**Mus musculus Eif3d Eukaryotic translation initiation factor 3 subunit D (entries 1 to 229 of 458)**

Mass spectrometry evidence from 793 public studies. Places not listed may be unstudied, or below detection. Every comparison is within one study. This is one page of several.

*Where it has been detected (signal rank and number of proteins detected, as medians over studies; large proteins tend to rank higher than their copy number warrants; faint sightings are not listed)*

• Pfa1 cells [rank 49 of 4100 (1 study)]
• ML-1 cells [rank 240 of 7000 (1 study)]
• lung adenocarcinoma cells [rank 240 of 5500 (1 study)]
• retinal progenitor cells [rank 240 of 4700 (1 study)]
• reticulocytes [rank 170 of 2000 (1 study)]
• blood progenitor cells [rank 370 of 8300 (1 study)]
• spinal cord stem cell cultures [rank 280 of 4900 (1 study)]
• lens fiber cells [rank 220 of 2300 (1 study)]
• cortical neurons (Mus musculus with West Nile virus) [rank 330 of 4800 (1 study)]
• activated B cells [rank 430 of 7800 (2 studies, 420 to 450)]
• anterior presomitic mesoderm [rank 430 of 7500 (1 study)]
• somites [rank 440 of 7500 (1 study)]
• activated CD4+ T cells [rank 350 of 4600 (2 studies, 310 to 390)]
• B16 cells [rank 400 of 5600 (1 study)]
• preCFU-E bone marrow progenitors [rank 360 of 4400 (1 study)]
• head [rank 420 of 5800 (1 study)]
• MH22a cells [rank 440 of 6300 (1 study)]
• cytotoxic T cells [rank 460 of 6600 (5 studies, 390 to 640)]
• posterior presomitic mesoderm [rank 480 of 7400 (1 study)]
• E0771 cells [rank 450 of 6000 (1 study)]
• MEF cells [rank 420 of 5100 (1 study)]
• KP-1 cells [rank 350 of 3600 (1 study)]
• spermatogonia [rank 460 of 5900 (2 studies, 360 to 550)]
• MPC3 cells [rank 310 of 2500 (1 study)]
• kidney medullary cells [rank 410 of 4200 (1 study)]
• NIH-3T3 cells [rank 410 of 4300 (9 studies, middle half 380 to 500)]
• small cell lung cancer cells [rank 480 of 5700 (1 study)]
• embryonic stem cells [rank 450 of 4900 (26 studies, middle half 370 to 520)]
• iKras PDAC cells [rank 460 of 5100 (1 study)]
• thymus [rank 570 of 7800 (3 studies, 380 to 730)]
• B16-F10 cells [rank 550 of 7400 (1 study)]
• cancer-associated fibroblasts [rank 490 of 5500 (1 study)]
• preMegE bone marrow progenitors [rank 430 of 4200 (1 study)]
• T-cell blasts [rank 430 of 4100 (1 study)]
• MutuDC cells [rank 540 of 6400 (1 study)]
• gastruloids [rank 490 of 5000 (1 study)]
• tenocytes [rank 550 of 6200 (1 study)]
• immortalized macrophages [rank 410 of 3400 (2 studies, 400 to 430)]
• CD8+ T cells [rank 570 of 6500 (15 studies, middle half 440 to 690)]
• leukemia stem cells [rank 560 of 6100 (2 studies, 370 to 740)]
• pancreatic cancer cells [rank 610 of 7100 (1 study)]
• lineage-negative bone marrow cells [rank 460 of 4000 (1 study)]
• fibroblasts [rank 580 of 6400 (2 studies, 420 to 740)]
• CLU177 cells [rank 470 of 4100 (1 study)]
• pancreas [rank 510 of 4800 (4 studies, 390 to 540)]
• forebrain excitatory neurons [rank 500 of 4700 (1 study)]
• Th2 cells [rank 630 of 7200 (2 studies, 490 to 760)]
• Ba/F3 cells [rank 520 of 4900 (3 studies, 330 to 530)]
• CGR8 cells [rank 580 of 6000 (1 study)]
• lung fibroblasts [rank 640 of 7100 (1 study)]
• calvaria [rank 510 of 4600 (1 study)]
• AML12 cells [rank 480 of 4100 (3 studies, 380 to 540)]
• spermatocytes [rank 640 of 7000 (1 study)]
• femur [rank 610 of 6200 (1 study)]
• pelvis [rank 610 of 6100 (1 study)]
• osteoclasts [rank 460 of 3400 (1 study)]
• forearm bone [rank 620 of 6400 (1 study)]
• Hoxb8 progenitor cells [rank 550 of 4800 (1 study)]
• IMG microglial cells [rank 700 of 7700 (2 studies, 660 to 750)]
• pluripotent stem cells [rank 670 of 7000 (1 study)]
• NCU10K cells [rank 480 of 3600 (1 study)]
• BV-2 cells [rank 630 of 6000 (5 studies, 540 to 840)]
• C2C12 cells [rank 640 of 6100 (2 studies, 500 to 770)]
• cardiac endothelial cells [rank 380 of 2100 (1 study)]
• induced regulatory T cells [rank 500 of 3800 (1 study)]
• naive CD8+ T cells [rank 570 of 4700 (2 studies, 420 to 720)]
• mini-oocytes [rank 650 of 6000 (1 study)]
• CT26 cells [rank 380 of 2100 (1 study)]
• blastocyst [rank 540 of 4200 (5 studies, 420 to 800)]
• Neuro-2a cells [rank 600 of 5200 (4 studies, 460 to 890)]
• glomeruli [rank 830 of 9700 (1 study)]
• cardiac outflow tract [rank 660 of 6200 (1 study)]
• muscle satellite cells [rank 440 of 2700 (1 study)]
• LLC cells [rank 620 of 5500 (1 study)]
• fetal liver HSPCs [rank 520 of 3800 (1 study)]
• embryo head [rank 730 of 7400 (1 study)]
• lymph node T cells [rank 710 of 7000 (1 study)]
• Paneth cells [rank 580 of 4600 (1 study)]
• bone marrow pro/pre-B cells [rank 550 of 4200 (1 study)]
• BMA3.1A7 cells [rank 640 of 5500 (1 study)]
• Paneth cells (Mus musculus with Salmonella enterica) [rank 590 of 4600 (1 study)]
• activated splenocytes [rank 630 of 5000 (1 study)]
• pericytes [rank 620 of 5000 (1 study)]
• NSC-34 cells [rank 710 of 6300 (1 study)]
• CD4+ T cells [rank 700 of 6100 (9 studies, middle half 620 to 860)]
• pre-B cells [rank 490 of 3000 (2 studies, 370 to 610)]
• LM3 cells [rank 680 of 5800 (1 study)]
• hematopoietic progenitor cells [rank 730 of 6600 (1 study)]
• jejunum [rank 670 of 5400 (3 studies, 500 to 890)]
• immortalized bone marrow-derived macrophages [rank 600 of 4400 (5 studies, 420 to 740)]
• embryonic fibroblasts [rank 630 of 4800 (26 studies, middle half 400 to 770)]
• natural killer cells [rank 620 of 4600 (2 studies, 610 to 630)]
• KPK cells [rank 560 of 3700 (1 study)]
• lung tumor-derived cells [rank 400 of 1800 (1 study)]
• J774A.1 cells [rank 530 of 3200 (2 studies, 230 to 820)]
• neuroblastoma tumor [rank 860 of 8200 (2 studies, 600 to 1100)]
• activated T cells [rank 450 of 2300 (1 study)]
• primary myoblasts [rank 680 of 5000 (2 studies, 670 to 680)]
• spinal cord macrophages [rank 880 of 8400 (1 study)]
• neocortex [rank 690 of 5100 (1 study)]
• bone marrow inflammatory monocytes [rank 790 of 6700 (1 study)]
• neural stem cells [rank 620 of 4000 (3 studies, 410 to 630)]
• γδT17 cells [rank 760 of 6100 (1 study)]
• tail tendon [rank 480 of 2300 (1 study)]
• spleen [rank 790 of 6300 (12 studies, middle half 700 to 950)]
• mIMCD-3 cells [rank 710 of 5100 (2 studies, 340 to 1100)]
• hepatocellular carcinoma tumor [rank 330 of 1100 (1 study)]
• Hoxb8-FL cells [rank 520 of 2600 (1 study)]
• peritoneal mast cells [rank 700 of 4700 (1 study)]
• muscle stem cells [rank 780 of 5900 (2 studies, 560 to 1000)]
• cultured microglia [rank 870 of 7000 (1 study)]
• paw skin [rank 860 of 6900 (2 studies, 830 to 900)]
• neural progenitor cells [rank 510 of 2400 (3 studies, 470 to 530)]
• pancreatic cancer organoids [rank 750 of 5100 (1 study)]
• lens [rank 580 of 3100 (2 studies, 570 to 590)]
• colon (Mus musculus with Citrobacter rodentium) [rank 720 of 4700 (1 study)]
• Hepa 1-6 cells [rank 830 of 6100 (2 studies, 660 to 1000)]
• podocytes [rank 790 of 5500 (2 studies, 520 to 1100)]
• dorsal root ganglion [rank 950 of 7900 (3 studies, 710 to 1400)]
• pancreatic islets [rank 810 of 5700 (6 studies, 720 to 1300)]
• hematopoietic stem cells [rank 750 of 4900 (2 studies, 720 to 790)]
• liver sinusoidal endothelial cells [rank 880 of 6500 (1 study)]
• RAW264.7 cells [rank 680 of 3800 (6 studies, 480 to 850)]
• lymph node fibroblastic reticular cells [rank 580 of 2800 (1 study)]
• bEnd.3 cells [rank 810 of 5300 (2 studies, 740 to 880)]
• ileum [rank 860 of 6100 (1 study)]
• round spermatids [rank 870 of 6100 (2 studies, 580 to 1200)]
• cortical neurons [rank 780 of 4900 (9 studies, middle half 520 to 1200)]
• macrophages [rank 830 of 5500 (2 studies, 810 to 840)]
• peritoneal exudate cells [rank 780 of 4700 (1 study)]
• ovary [rank 940 of 6900 (2 studies, 860 to 1000)]
• intestinal organoids [rank 770 of 4600 (3 studies, 730 to 1500)]
• B cells [rank 900 of 6000 (3 studies, 440 to 1200)]
• LSK hematopoietic stem and progenitor cells [rank 460 of 1500 (1 study)]
• N9 microglia [rank 950 of 6300 (1 study)]
• liver endothelial cells [rank 770 of 4100 (1 study)]
• AML cells [rank 900 of 5600 (1 study)]
• Y1 cells [rank 700 of 3400 (1 study)]
• midbrain [rank 860 of 5100 (1 study)]
• olfactory bulb [rank 880 of 5200 (2 studies, 780 to 970)]
• naive CD4+ T cells [rank 720 of 3500 (4 studies, 340 to 910)]
• pancreatic epithelial cells [rank 890 of 5400 (1 study)]
• thoracic aorta [rank 1100 of 7900 (1 study)]
• hepatocytes [rank 860 of 4900 (4 studies, 550 to 2200)]
• primary neurons [rank 1200 of 9200 (1 study)]
• peritoneal macrophages [rank 1000 of 6800 (1 study)]
• large intestine [rank 1100 of 7300 (1 study)]
• alveolar macrophages [rank 780 of 4000 (1 study)]
• bone marrow [rank 980 of 6200 (3 studies, 680 to 1400)]
• spinal cord neural stem cells [rank 910 of 5400 (1 study)]
• submandibular gland [rank 770 of 3900 (1 study)]
• J774A.1 cells (Mus musculus with Mycobacterium smegmatis) [rank 260 of 430 (1 study)]
• bone marrow monocytes [rank 820 of 4100 (1 study)]
• inhibitory forebrain neurons [rank 800 of 3800 (1 study)]
• proximal colon [rank 1000 of 5900 (1 study)]
• distal colon [rank 1000 of 6000 (1 study)]
• calvarial osteoblasts [rank 930 of 4800 (1 study)]
• T cells [rank 950 of 5100 (4 studies, 520 to 1800)]
• bone marrow-derived dendritic cells (Mus musculus with Murine coronavirus) [rank 680 of 2600 (1 study)]
• small intestine [rank 1000 of 6000 (2 studies, 1000 to 1100)]
• embryonic cerebral cortex [rank 1100 of 6200 (2 studies, 1000 to 1100)]
• spleen B cells [rank 1100 of 5900 (2 studies, 1000 to 1100)]
• stomach [rank 1200 of 7700 (3 studies, 1100 to 1500)]
• mammary tumor cells [rank 720 of 2800 (2 studies, 430 to 1000)]
• cortical thymic epithelial cells [rank 750 of 2900 (1 study)]
• lung tumor [rank 980 of 5000 (2 studies, 680 to 1300)]
• spleen T cells [rank 810 of 3300 (1 study)]
• testis [rank 1000 of 5200 (9 studies, middle half 860 to 1300)]
• RAW264.7 cells (Mus musculus with Streptococcus suis) [rank 750 of 2800 (1 study)]
• morula [rank 690 of 2400 (4 studies, 510 to 1700)]
• Hoxb8-derived macrophages [rank 1000 of 5100 (2 studies)]
• skin fibroblasts [rank 1000 of 5400 (1 study)]
• RIL-175 cells [rank 620 of 1900 (1 study)]
• nucleus pulposus [rank 930 of 4300 (1 study)]
• TtT/GF cells [rank 640 of 2000 (1 study)]
• pulmonary artery smooth muscle cells [rank 680 of 2200 (1 study)]
• diaphragm [rank 1100 of 6100 (1 study)]
• epididymal white adipose tissue [rank 1100 of 5500 (4 studies, 780 to 2100)]
• monocytic MDSCs [rank 630 of 1900 (1 study)]
• GT1-7 cells [rank 900 of 3700 (1 study)]
• cortical astrocytes [rank 930 of 3900 (2 studies, 630 to 1200)]
• bone marrow-derived macrophages [rank 900 of 3600 (13 studies, middle half 690 to 1000)]
• 8-cell embryo [rank 940 of 3900 (2 studies, 920 to 960)]
• granulosa cells [rank 860 of 3200 (1 study)]
• splenic CD4+ T cells [rank 620 of 1700 (1 study)]
• bone marrow-derived dendritic cells [rank 810 of 2900 (2 studies, 780 to 850)]
• lacrimal gland [rank 580 of 1500 (1 study)]
• cortical projection neurons [rank 580 of 1400 (1 study)]
• Pfa1 embryonic fibroblasts [rank 670 of 1900 (1 study)]
• alveolar type 2 cells [rank 940 of 3700 (1 study)]
• Th17 cells [rank 1100 of 4600 (2 studies, 550 to 1600)]
• MIN6 cells [rank 1200 of 5600 (2 studies, 840 to 1500)]
• C2C12 myoblasts [rank 650 of 1700 (1 study)]
• mesangial cells [rank 930 of 3500 (1 study)]
• lung [rank 1200 of 5400 (20 studies, middle half 1000 to 1400)]
• gonadal adipose tissue [rank 1300 of 6400 (1 study)]
• kidney glomerulus [rank 1500 of 8800 (1 study)]
• hippocampal CA pyramidal cell layer [rank 980 of 3800 (1 study)]
• neural retina [rank 1300 of 6200 (2 studies, 1200 to 1300)]
• bone marrow neutrophils [rank 980 of 3700 (4 studies, 430 to 1300)]
• cortical cultures (Mus musculus with Human alphaherpesvirus 1) [rank 1000 of 4100 (1 study)]
• mast cells [rank 1300 of 6600 (1 study)]
• hepatoma cells [rank 1500 of 8600 (1 study)]
• small intestine epithelium [rank 1100 of 4200 (2 studies, 870 to 1200)]
• brainstem [rank 1100 of 5000 (2 studies, 570 to 1700)]
• Hoxb8-derived neutrophils [rank 1000 of 3900 (1 study)]
• C2C12 myotubes [rank 1000 of 3700 (4 studies, 770 to 1100)]
• blood basophils [rank 1000 of 3700 (1 study)]
• visceral adipose tissue [rank 1300 of 6300 (2 studies, 880 to 1800)]
• muscle-tendon junction [rank 980 of 3400 (1 study)]
• brown adipose tissue [rank 1100 of 4500 (10 studies, middle half 950 to 1400)]
• preosteoclasts [rank 1300 of 5600 (1 study)]
• colon [rank 980 of 3300 (12 studies, middle half 850 to 1300)]
• full-grown oocytes [rank 960 of 3200 (2 studies, 860 to 1100)]
• cerebellum [rank 1100 of 4500 (10 studies, middle half 750 to 1800)]
• adipose tissue [rank 1400 of 6500 (1 study)]
• glomerulus [rank 1100 of 4200 (5 studies, 810 to 1600)]
• dentate gyrus granule cell layer [rank 1000 of 3700 (1 study)]
• colonic mucus [rank 670 of 1500 (1 study)]
• bone marrow-derived macrophages (Mus musculus with Mycobacterium avium) [rank 800 of 2100 (1 study)]
• 3T3-L1 adipocytes [rank 940 of 3000 (1 study)]
• liver [rank 1200 of 4800 (86 studies, middle half 950 to 1400)]
• left atrium [rank 1300 of 5300 (2 studies, 1100 to 1400)]
• glomerular endothelial cells [rank 1100 of 4000 (1 study)]
• subcutaneous adipose tissue [rank 1400 of 6200 (2 studies, 920 to 1800)]
• quadriceps muscle [rank 990 of 3100 (3 studies, 760 to 1200)]
• reprogrammed hepatocytes [rank 1100 of 3800 (1 study)]
• thalamus [rank 1700 of 8800 (1 study)]
• right atrium [rank 1300 of 5500 (2 studies, 1200 to 1400)]